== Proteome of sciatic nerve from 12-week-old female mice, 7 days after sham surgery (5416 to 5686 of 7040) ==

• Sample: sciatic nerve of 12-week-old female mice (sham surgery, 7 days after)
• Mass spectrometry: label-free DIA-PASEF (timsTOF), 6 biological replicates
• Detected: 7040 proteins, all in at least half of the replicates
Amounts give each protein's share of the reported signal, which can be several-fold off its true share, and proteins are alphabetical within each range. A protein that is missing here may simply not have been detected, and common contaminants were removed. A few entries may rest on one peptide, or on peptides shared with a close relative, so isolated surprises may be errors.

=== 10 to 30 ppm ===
• Adenylate cyclase type 5 (Adcy5/Adcy6)
• Cytosolic carboxypeptidase 1 (Agtpbp1)
• Proline-rich AKT1 substrate 1 (Akt1s1)
• Bcl-2 homologous antagonist/killer (Bak1)
• Baculoviral IAP repeat-containing protein 2 (Birc2)
• Bridge-like lipid transfer protein family member 3B (Bltp3b)
• Calcium-binding and coiled-coil domain-containing protein 1 (Calcoco1)
• Caspase-12 (Casp12)
• Coiled-coil domain-containing protein 86 (Ccdc86)
• Cdc42 effector protein 2 (Cdc42ep2)
• Cyclin-dependent kinase 17 (Cdk17)
• CCR4-NOT transcription complex subunit 2 (Cnot2)
• COMM domain-containing protein 5 (Commd5)
• Coronin-6 (Coro6)
• Copine-8 (Cpne8)
• CREB-regulated transcription coactivator 1 (Crtc1)
• Cleavage stimulation factor subunit 1 (Cstf1)
• Cytochrome P450 2D10 (Cyp2d10/Cyp2d11/Cyp2d26)
• Cytochrome P450 4F3 (Cyp4f3)
• DENN domain-containing protein 5A (Dennd5a)
• Diacylglycerol kinase alpha (Dgka)
• Protein DPCD (Dpcd)
• Inactive dipeptidyl peptidase 10 (Dpp10/Dpp6)
• Protein C-mannosyl-transferase DPY19L1 (Dpy19l1)
• ER degradation-enhancing alpha-mannosidase-like protein 3 (Edem3)
• Glycosaminoglycan xylosylkinase (Fam20b)
• FYN-binding protein 1 (Fyb1)
• GDP-D-glucose phosphorylase 1 (Gdpgp1)
• Guanine nucleotide-binding protein-like 3 (Gnl3)
• Transcription initiation factor IIA subunit 1 (Gtf2a1)
• General transcription factor IIE subunit 1 (Gtf2e1)
• General transcription factor 3C polypeptide 1 (Gtf3c1)
• Protein HEG homolog 1 (Heg1)
• Insulin-like growth factor-binding protein 4 (Igfbp4)
• Interleukin-3 receptor subunit alpha (Il3ra)
• Importin-8 (Ipo8)
• Interferon regulatory factor 2-binding protein 1 (Irf2bp1)
• Integrin alpha-4 (Itga4)
• Kinesin-like protein KIF19 (Kif19)
• Low-density lipoprotein receptor (Ldlr)
• E3 ubiquitin-protein ligase listerin (Ltn1)
• Cell growth-regulating nucleolar protein (Lyar)
• MAP/microtubule affinity-regulating kinase 4 (Mark4)
• Mapk-regulated corepressor-interacting protein 1 (Mcrip1)
• Mitochondrial calcium uniporter regulator 1 (Mcur1)
• MIF4G domain-containing protein (Mif4gd)
• Protein MIX23 (Mix23)
• MAGUK p55 subfamily member 7 (Mpp7)
• Large ribosomal subunit protein bL21m (Mrpl21)
• Large ribosomal subunit protein mL50 (Mrpl50)
• Small ribosomal subunit protein uS7m (Mrps7)
• Napsin-A (Napsa)
• Nuclear cap-binding protein subunit 2 (Ncbp2)
• Merlin (Nf2)
• NHS-like protein 2 (Nhsl2)
• Protein N-terminal asparagine amidohydrolase (Ntan1)
• 2'-5'-oligoadenylate synthase 3 (Oas3)
• Platelet-activating factor acetylhydrolase 2, cytoplasmic (Pafah2)
• Poly(rC)-binding protein 3 (Pcbp3)
• Programmed cell death protein 2 (Pdcd2)
• High affinity cAMP-specific and IBMX-insensitive 3',5'-cyclic phosphodiesterase 8A (Pde8a)
• Peroxisomal membrane protein PEX16 (Pex16)
• PH-interacting protein (Phip)
• cAMP-dependent protein kinase inhibitor gamma (Pkig)
• Plexin-D1 (Plxnd1)
• Patatin-like phospholipase domain-containing protein 6 (Pnpla6)
• Protein arginine N-methyltransferase 9 (Prmt9)
• Proteasome assembly chaperone 4 (Psmg4)
• Phosphatidylserine synthase 1 (Ptdss1)
• Protein-tyrosine kinase 2-beta (Ptk2b)
• Periodic tryptophan protein 1 homolog (Pwp1)
• RAF proto-oncogene serine/threonine-protein kinase (Raf1)
• RB1-inducible coiled-coil protein 1 (Rb1cc1)
• RNA-binding motif, single-stranded-interacting protein 2 (Rbms2)
• GTP-binding protein REM 2 (Rem2)
• E3 ubiquitin-protein ligase RING1 (Ring1/Rnf2)
• E3 ubiquitin-protein ligase RMND5A (Rmnd5a)
• Ribosome production factor 2 homolog (Rpf2)
• Ribosomal protein S6 kinase alpha-5 (Rps6ka5)
• U3 small nucleolar RNA-interacting protein 2 (Rrp9)
• RING1 and YY1-binding protein (Rybp)
• Protein sidekick-1 (Sdk1)
• Selenoprotein H (Selenoh)
• Selenoprotein W (Selenow)
• Plasminogen activator inhibitor 2, macrophage (Serpinb2)
• Monocarboxylate transporter 4 (Slc16a3)
• Solute carrier family 22 member 3 (Slc22a3)
• Mitochondrial thiamine pyrophosphate carrier (Slc25a19)
• Large neutral amino acids transporter small subunit 3 (Slc43a1)
• Solute carrier family 49 member 4 (Slc49a4)
• High affinity choline transporter 1 (Slc5a7)
• Serine/threonine-protein kinase SMG1 (Smg1)
• Rho GTPase-activating protein SYDE1 (Syde1)
• SUZ RNA-binding domain-containing (Szrd1)
• Serine/threonine-protein kinase TAO2 (Taok2)
• TATA box-binding protein-like 1 (Tbpl1)
• Telomere length regulation protein TEL2 homolog (Telo2)
• Teneurin-2 (Tenm2)
• Trans-Golgi network integral membrane protein 1 (Tgoln1)
• Mitochondrial import inner membrane translocase subunit Tim21 (Timm21)
• Toll-like receptor 3 (Tlr3)
• Trafficking protein particle complex subunit 2 (Trappc2)
• tRNA (guanine(37)-N(1))-methyltransferase (Trmt5)
• Upstream-binding protein 1 (Ubp1)
• U3 small nucleolar RNA-associated protein 18 homolog (Utp18)
• Guanine nucleotide exchange factor VAV2 (Vav2)
• YTH domain-containing family protein 2 (Ythdf2)
• Zinc finger CCCH domain-containing protein 11A (Zc3h11a)

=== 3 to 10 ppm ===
• Bile salt export pump (Abcb11)
• ATP-binding cassette sub-family B member 6 (Abcb6)
• ABI gene family member 3 (Abi3)
• Arf-GAP with dual PH domain-containing protein 2 (Adap2)
• Adhesion G-protein coupled receptor G6 (Adgrg6)
• AFG1-like ATPase (Afg1l)
• Protein argonaute-3 (Ago3)
• Dol-P-Glc:Glc(2)Man(9)GlcNAc(2)-PP-Dol alpha-1,2-glucosyltransferase (Alg10b)
• Ankyrin repeat domain-containing protein 13C (Ankrd13c)
• Gamma-secretase subunit APH-1A (Aph1a)
• Rho GTPase-activating protein 22 (Arhgap22)
• Rho GTPase-activating protein 42 (Arhgap42)
• ADP-ribosylation factor-like protein 10 (Arl10)
• ADP-ribosylation factor-like protein 6-interacting protein 6 (Arl6ip6)
• Activating transcription factor 7-interacting protein 1 (Atf7ip)
• V-type proton ATPase subunit G 2 (Atp6v1g2)
• BAG family molecular chaperone regulator 2 (Bag2)
• 2-oxoisovalerate dehydrogenase subunit beta, mitochondrial (Bckdhb)
• F-actin-uncapping protein LRRC16A (Carmil1)
• Mitochondrial potassium channel (Ccdc51)
• Cerebral cavernous malformations protein 2 homolog (Ccm2)
• G1/S-specific cyclin-D1 (Ccnd1)
• Cyclin-dependent kinase 6 (Cdk6)
• Cyclin-dependent kinase 7 (Cdk7)
• Cyclin-dependent kinase inhibitor 1C (Cdkn1c)
• Histone H3-like centromeric protein A (Cenpa)
• Chromodomain-helicase-DNA-binding protein 1 (Chd1/Chd2/Chd7/…)
• Chromodomain-helicase-DNA-binding protein 2 (Chd2)
• Carbohydrate sulfotransferase 14 (Chst14)
• NADPH-dependent 3-demethoxyubiquinone 3-hydroxylase, mitochondrial (Coq7)
• CUE domain-containing protein 1 (Cuedc1)
• Protein CUSTOS (Custos)
• Spliceosome-associated protein CWC27 homolog (Cwc27)
• Neuferricin (Cyb5d2)
• Leydig cell tumor 10 kDa protein homolog (D8Ertd738e)
• Epithelial discoidin domain-containing receptor 1 (Ddr1/Ddr2)
• Diacylglycerol kinase iota (Dgki)
• ATP synthase subunit s, mitochondrial (Dmac2l)
• DNA methyltransferase 1-associated protein 1 (Dmap1)
• DNA replication ATP-dependent helicase/nuclease DNA2 (Dna2/Upf1)
• DnaJ homolog subfamily C member 25 (Dnajc25)
• Diphthine methyltransferase (Dph7)
• Dual specificity protein phosphatase 12 (Dusp12)
• Pikachurin (Egflam)
• Eukaryotic translation initiation factor 4E type 2 (Eif4e2)
• Elongator complex protein 6 (Elp6)
• Protein 4.2 (Epb42)
• FYVE, RhoGEF and PH domain-containing protein 2 (Fgd2)
• Protein FRA10AC1 homolog (Fra10ac1)
• Frataxin, mitochondrial (Fxn)
• GRIP and coiled-coil domain-containing protein 2 (Gcc2)
• Gem-associated protein 5 (Gemin5)
• GDNF family receptor alpha-2 (Gfra2)
• ADP-ribosylation factor-binding protein GGA3 (Gga3)
• GPALPP motifs-containing protein 1 (Gpalpp1)
• G-protein coupled receptor 37-like 1 (Gpr37l1)
• General transcription factor 3C polypeptide 4 (Gtf3c4)
• HCLS1-associated protein X-1 (Hax1)
• Hereditary hemochromatosis protein homolog (Hfe)
• Homeobox-containing protein 1 (Hmbox1)
• 3 beta-hydroxysteroid dehydrogenase type 7 (Hsd3b7)
• HSPB1-associated protein 1 (Hspbap1)
• Interleukin-33 (Il33)
• Inosine-5'-monophosphate dehydrogenase 1 (Impdh1)
• Phosphatidylinositol 4,5-bisphosphate 5-phosphatase A (Inpp5j)
• Integrator complex subunit 9 (Ints9)
• Interferon regulatory factor 2-binding protein 2 (Irf2bp2)
• Histone acetyltransferase KAT7 (Kat7)
• Kelch domain-containing protein 4 (Klhdc4)
• KxDL motif-containing protein 1 (Kxd1)
• La-related protein 4 (Larp4)
• Lipopolysaccharide-induced tumor necrosis factor-alpha factor homolog (Litaf)
• Volume-regulated anion channel subunit LRRC8B (Lrrc8b)
• Lysozyme C-1 (Lyz1/Lyz2)
• Mitogen-activated protein kinase 12 (Mapk12)
• MAU2 chromatid cohesion factor homolog (Mau2)
• Methyl-CpG-binding domain protein 3 (Mbd3)
• Induced myeloid leukemia cell differentiation protein Mcl-1 homolog (Mcl1)
• Myocyte-specific enhancer factor 2A (Mef2a/Mef2c/Mef2d)
• Homeobox protein MOX-1 (Meox1/Meox2)
• Mortality factor 4-like protein 1 (Morf4l1)
• Large ribosomal subunit protein uL4m (Mrpl4)
• Small ribosomal subunit protein bS21m (Mrps21)
• Small ribosomal subunit protein mS33 (Mrps33)
• DNA mismatch repair protein Msh2 (Msh2)
• NADH-ubiquinone oxidoreductase chain 2 (mt-Nd2)
• Methylenetetrahydrofolate reductase (NADPH) (Mthfr)
• Poly(A) RNA polymerase, mitochondrial (Mtpap)
• Major urinary protein 11 (Mup11/Mup17/Mup18/…)
• c-Myc-binding protein (Mycbp)
• Condensin complex subunit 1 (Ncapd2)
• Nucleoporin NDC1 (Ndc1)
• Protein arginine methyltransferase NDUFAF7, mitochondrial (Ndufaf7)
• 60S ribosomal export protein NMD3 (Nmd3)
• Nucleolar protein 16 (Nop16)
• Nitric oxide synthase 3 (Nos3)
• 5'-nucleotidase domain-containing protein 1 (Nt5dc1)
• Cancer-related nucleoside-triphosphatase homolog (Ntpcr)
• Nuclear pore membrane glycoprotein 210 (Nup210)
• 2'-5'-oligoadenylate synthase-like protein 2 (Oasl2)
• Putative monooxygenase p33MONOX (P33monox)
• Paralemmin-3 (Palm3)
• Phagosome assembly factor 1 (Phaf1)
• DNA-directed RNA polymerase II subunit RPB9 (Polr2i)
• Serine/threonine-protein phosphatase 4 regulatory subunit 4 (Ppp4r4)
• Peptidylprolyl isomerase domain and WD repeat-containing protein 1 (Ppwd1)
• Tyrosine-protein phosphatase non-receptor type 2 (Ptpn2)
• Pseudouridylate synthase 7 homolog (Pus7)
• Sulfhydryl oxidase 2 (Qsox2)
• Ras-related protein Rab-30 (Rab30)
• RNA-binding protein 27 (Rbm27)
• RNA-binding protein 5 (Rbm5)
• RCC1 and BTB domain-containing protein 1 (Rcbtb1)
• Retinol dehydrogenase 10 (Rdh10)
• MHC class II regulatory factor RFX1 (Rfx1/Rfx2)
• Regulator of G-protein signaling 7 (Rgs7)
• RAD50-interacting protein 1 (Rint1)
• Ribosomal oxygenase 2 (Riox2)
• RING-box protein 2 (Rnf7)
• Ribosomal RNA-processing protein 8 (Rrp8)
• Scavenger receptor class F member 2 (Scarf2)
• Sodium channel protein type 3 subunit alpha (Scn3a/Scn9a)
• Thyroxine-binding globulin (Serpina7)
• SH3-containing GRB2-like protein 3-interacting protein 1 (Sgip1)
• SH3 domain-binding protein 5-like (Sh3bp5l)
• Solute carrier family 25 member 32 (Slc25a32)
• Equilibrative nucleoside transporter 3 (Slc29a3)
• High affinity copper uptake protein 1 (Slc31a1)
• CMP-sialic acid transporter (Slc35a1)
• SWI/SNF-related matrix-associated actin-dependent regulator of chromatin subfamily D member 1 (Smarcd1)
• Acid sphingomyelinase-like phosphodiesterase 3b (Smpdl3b)
• U4/U6.U5 small nuclear ribonucleoprotein 27 kDa protein (Snrnp27)
• Transcription factor SOX-10 (Sox10)
• Protein spire homolog 1 (Spire1)
• Spondin-2 (Spon2)
• Steroid receptor RNA activator 1 (Sra1)
• SRSF protein kinase 1 (Srpk1)
• Serine/threonine-protein kinase 16 (Stk16)
• Synaptotagmin-like protein 2 (Sytl2)
• Telomeric repeat-binding factor 2 (Terf2)
• Transforming growth factor-beta receptor-associated protein 1 (Tgfbrap1)
• Endosomal/lysosomal proton channel TMEM175 (Tmem175)
• Transmembrane protein 222 (Tmem222)
• TNF receptor-associated factor 3 (Traf3)
• Transformation/transcription domain-associated protein (Trrap)
• Tetratricopeptide repeat protein 28 (Ttc28)
• Gamma-tubulin complex component 4 (Tubgcp4)
• Ubiquitin domain-containing protein 2 (Ubtd2)
• Ubiquitin-related modifier 1 (Urm1)
• Actin-binding protein WASF1 (Wasf1)
• WD repeat-containing protein 43 (Wdr43)
• WAS/WASL-interacting protein family member 1 (Wipf1)
• ATPase WRNIP1 (Wrnip1)
• Exportin-6 (Xpo6)
• DNA repair protein XRCC4 (Xrcc4)
• Protein YIF1A (Yif1a)
• YLP motif-containing protein 1 (Ylpm1)
• Zinc finger CCCH domain-containing protein 18 (Zc3h18)
• Zinc finger C3HC-type protein 1 (Zc3hc1)
• Zinc finger CCHC domain-containing protein 8 (Zcchc8)
• Palmitoyltransferase ZDHHC2 (Zdhhc2)
• AN1-type zinc finger protein 2B (Zfand2b)
• AN1-type zinc finger protein 6 (Zfand6)